Title: I79_015800 – Beta-hexosaminidase in Cricetulus griseus [G3HXN7]

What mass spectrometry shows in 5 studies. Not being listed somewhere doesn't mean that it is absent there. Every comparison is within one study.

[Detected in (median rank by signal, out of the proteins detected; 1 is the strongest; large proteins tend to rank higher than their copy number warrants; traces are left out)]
CHO-K1GS cells: rank 900 of 4700 (1 study)
CHO-K1 cells: rank 1400 of 4400 (3 studies, 1300 to 2300)

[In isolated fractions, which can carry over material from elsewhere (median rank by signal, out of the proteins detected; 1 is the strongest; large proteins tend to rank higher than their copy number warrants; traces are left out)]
CHO cells, culture medium: rank 270 of 1400 (1 study)

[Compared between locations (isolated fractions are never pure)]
Cricetulus griseus CHO-K1 cells; small extracellular vesicles vs microvesicles, logarithmic phase: quantified only in EV log phase (n=2)
Cricetulus griseus CHO-K1 cells; small extracellular vesicles vs microvesicles, late death phase: quantified only in EV late death (n=2)